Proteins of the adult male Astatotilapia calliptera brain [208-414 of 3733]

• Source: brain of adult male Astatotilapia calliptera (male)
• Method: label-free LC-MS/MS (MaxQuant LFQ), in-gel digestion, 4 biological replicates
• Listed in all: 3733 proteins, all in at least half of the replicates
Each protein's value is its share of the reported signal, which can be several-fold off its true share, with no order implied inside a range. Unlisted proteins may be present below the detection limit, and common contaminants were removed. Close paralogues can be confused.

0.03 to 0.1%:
Gene or accession,Protein name
aars1,alanyl-tRNA synthetase 1
acaa2,acetyl-CoA acyltransferase 2
acat1,acetyl-CoA acetyltransferase 1
acat2,acetyl-CoA acetyltransferase 2
acsbg1,acyl-CoA synthetase bubblegum
add2,beta-adducin-like
ahcy,adenosylhomocysteinase
ahsg2,alpha-2-HS-glycoprotein-like
aifm1,apoptosis inducing factor mitoch
aldh5a1,aldehyde dehydrogenase 5 fam
aldh7a1,aldehyde dehydrogenase 7 family
aldoaa,fructose-bisphosphate aldolase
anxa13,annexin A13-like
anxa13l,annexin A13-like
anxa1a,annexin A1
apoeb,apolipoprotein Eb
arl6ip1,ADP ribosylation factor like G
arpc1a,actin related protein 2/3 com
atp1b1b,sodium/potassium-transporti
ATP1B2,sodium/potassium-transporti
atp1b3b,sodium/potassium-transporting ATPa
atp5fa1,ATP synthase F1 subunit alpha
atp6ap1a,ATPase H+ transporting acces
atp6v1d,ATPase H+ transporting V1 su
atp6v1f,ATPase H+ transporting V1 s
basp1,brain abundant membrane attache
bhmt,betaine--homocysteine S-methyltr
cacna2d2a,calcium voltage-gated chan
cand1,cullin associated and neddylat
canx,calnexin
cct2,chaperonin containing TCP1 subu
cct3,chaperonin containing TCP1 sub
cct4,chaperonin containing TCP1 subu
cct5,chaperonin containing TCP1 subu
cct6a,chaperonin containing TCP1 su
cct8,chaperonin containing TCP1 sub
CKB,creatine kinase B
clgn,calnexin-like
cltca,"clathrin, heavy chain a (Hc)"
cnrip1a,CB1 cannabinoid receptor-interac
cotl1,coactosin like F-actin binding pr
cox6a1,cytochrome c oxidase subunit 6A
ctsd,cathepsin D
cttn,cortactin
cx43,connexin 43
cyc1,"cytochrome c1, heme protein, mit"
dbt,dihydrolipoamide branched chain t
dctn2,dynactin subunit 2
ddt,D-dopachrome decarboxylase-like
dnajc5ab,"DnaJ (Hsp40) homolog, subfamily"
dpysl5a,dihydropyrimidinase-related
DYNLT3,dynein light chain Tctex-typ
echs1,"enoyl CoA hydratase, short ch"
eci1,"enoyl-CoA delta isomerase 1,"
eno3,beta-enolase
ENSACLP00000000805.1,L-rhamnose-binding lectin SML-like
ENSACLP00000002089.1,treacle protein-like
ENSACLP00000007338.1,aldehyde dehydrogenase 2 family member
ENSACLP00000008841.1,glutathione S-transferase 3-like
ENSACLP00000010159.1,heterogeneous nuclear ribonucleoprotein A1-like
ENSACLP00000010279.1,alpha-synuclein-like
ENSACLP00000014707.1,alcohol dehydrogenase class-3
ENSACLP00000014795.1,uncharacterized LOC113015239
ENSACLP00000015649.1,
ENSACLP00000018114.1,
ENSACLP00000018572.1,capping actin protein of muscle Z-line subunit al
ENSACLP00000018766.1,FK506-binding protein 1-like
ENSACLP00000019372.1,leukocyte elastase inhibitor-like
ENSACLP00000021035.1,
ENSACLP00000022965.1,endophilin-A1-like
ENSACLP00000027344.1,alpha-2-macroglobulin-like
ENSACLP00000028450.1,
ENSACLP00000028508.1,
ENSACLP00000029752.1,
ENSACLP00000030683.1,thy-1 membrane glycoprotein-like
ENSACLP00000033058.1,
ENSACLP00000033255.1,elongation factor 1-alpha
ENSACLP00000036176.1,
ENSACLP00000036531.1,cell division control protein 42 homolog
ENSACLP00000037532.1,
ENSACLP00000039038.1,
ENSACLP00000039881.1,cystatin-B-like
ENSACLP00000040499.1,cytochrome c
eprs1,glutamyl-prolyl-tRNA synthetase
esd,esterase D
FLNB,filamin B
flot1a,flotillin-1
fth1a,"ferritin, heavy polypeptide 1a"
fto,FTO alpha-ketoglutarate dependen
ganab,glucosidase II alpha subunit
gapdh,glyceraldehyde-3-phosphate deh
gars1,glycine--tRNA ligase
glud1b,"glutamate dehydrogenase, mitoch"
GLUL,glutamine synthetase-like
gmfb,"glia maturation factor, beta"
gphnb,gephyrin
gpm6ab,neuronal membrane glycoprotein M
gpr37l1b,prosaposin receptor GPR37L1-l
gsna,gelsolin
gstr,glutathione S-transferase A-li
hebp2,heme-binding protein 2-like
HINT1,histidine triad nucleotide bi
hprt1,hypoxanthine phosphoribosyltran
hsp90aa1.2,heat shock protein HSP 90-a
hsp90ab1,heat shock protein 90 alph
hsp90b1,heat shock protein 90 beta fa
hspa4b,heat shock protein 4b
hspa5,endoplasmic reticulum chaperon
hspe1,MOB-like protein phocein
huwe1,"HECT, UBA and WWE domain conta"
immt,inner membrane mitochondrial prote
l1cama,"L1 cell adhesion molecule, pa"
lancl1,LanC like 1
lypla2,lysophospholipase 2
map1b,microtubule associated protein
map6b,microtubule-associated protein
mapk1,mitogen-activated protein kin
mapk3,mitogen-activated protein kina
mgll,monoglyceride lipase
mpi,mannose phosphate isomerase
mri1,methylthioribose-1-phosphate isome
mtpn,myotrophin
mvp,major vault protein
napgb,NSF attachment protein gamma
ncam1b,neural cell adhesion molecul
ndufa8,NADH:ubiquinone oxidoreductas
NDUFS1,NADH-ubiquinone oxidoreducta
ndufs2,NADH:ubiquinone oxidoreductase c
ndufs3,NADH:ubiquinone oxidoreductase c
ndufv1,NADH dehydrogenase
negr1,neuronal growth regulator 1
nipsnap2,nipsnap homolog 2
npepl1,aminopeptidase like 1
nptna,neuroplastin-like
nt5dc1,5-nucleotidase domain contai
OGDH,"2-oxoglutarate dehydrogenase, m"
pafah1b2,platelet-activating factor
paics,uncharacterized LOC113015949
park7,Parkinsonism associated deglyca
pdcd6ip,programmed cell death 6 inte
pepd,peptidase D
pfn2l,profilin 2
pgd,phosphogluconate dehydrogenase
phb,prohibitin
pin1,peptidyl-prolyl cis-trans isome
pitpnab,phosphatidylinositol transf
ppm1j,protein phosphatase 1H-like
ppp1r7,protein phosphatase 1 regula
ppp3ccb,serine/threonine-protein phos
prdx3,peroxiredoxin 3
prdx6,peroxiredoxin-6-like
psma1,proteasome 20S subunit alpha 1
psma8,proteasome 20S subunit alpha
psmd1,"proteasome 26S subunit, non-A"
psmd2,"proteasome 26S subunit, non-AT"
pvrl2l,nectin-2-like
rab10,"RAB10, member RAS oncogene fa"
rab2a,"RAB2A, member RAS oncogene fa"
rack1,guanine nucleotide-binding pro
ran,"RAN, member RAS oncogene family"
rufy3,RUN and FYVE domain containin
s100b,"S100 calcium binding protein,"
scamp5a,secretory carrier-associated
scinlb,gelsolin-like
scrn2,secernin 2
sept15,septin-7-like
sept5a,septin 5
sept6,septin 6
sfxn3,sideroflexin-1-like
slc2a3a,"solute carrier family 2, faci"
slc3a2b,4F2 cell-surface antigen he
slc44a2,solute carrier family 44 member
slc6a1b,solute carrier family 6 memb
snap25a,synaptosome associated prot
sncgb,synuclein-like
sod1,superoxide dismutase 1
sod2,superoxide dismutase 2
sqor,"sulfide:quinone oxidoreductase,"
stip1,stress induced phosphoprotein
stmn1a,stathmin-like
sucla2,succinate-CoA ligase ADP-formi
sv2a,synaptic vesicle glycoprotein
SYN3,synapsin III
syt1b,synaptotagmin-1-like
tbc1d24,"TBC1 domain family, member 24"
tcp1,t-complex 1
tnr,tenascin R
TPPP,tubulin polymerization promotin
TST,3-mercaptopyruvate sulfurtransfe
tufm,Tu translation elongation factor
uqcrc1,cytochrome b-c1 complex subuni
uqcrc2b,cytochrome b-c1 complex subu
usp5,ubiquitin specific peptidase 5
usp7,ubiquitin specific peptidase 7
vps35,VPS35 retromer complex component
WDR1,WD repeat domain 1
wdr11,WD repeat domain 11
yars1,tyrosyl-tRNA synthetase 1
yjefn3,YjeF N-terminal domain contain
ywhag1,14-3-3 protein gamma-1
ywhag2,14-3-3 protein gamma-B
zgc:110843,
zgc:114181,cytosolic non-specific dipe
zgc:152830,putative aminopeptidase
zgc:152904,neural cell adhesion mole
zgc:162944,
zgc:175088,F-box only protein 2-like